nme4 Nucleoside diphosphate kinase, Danio rerio

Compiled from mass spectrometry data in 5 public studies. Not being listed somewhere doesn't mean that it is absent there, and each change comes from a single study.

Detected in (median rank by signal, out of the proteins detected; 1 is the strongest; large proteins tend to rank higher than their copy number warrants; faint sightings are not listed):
gut; #31 of 480 (1 study)
liver; #150 of 3000 (2 studies, 77 to 220)
sperm; #1600 of 4700 (1 study)

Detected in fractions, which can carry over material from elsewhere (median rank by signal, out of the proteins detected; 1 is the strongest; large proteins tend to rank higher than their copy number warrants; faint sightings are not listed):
skeletal muscle, mitochondria; #290 of 1100 (1 study)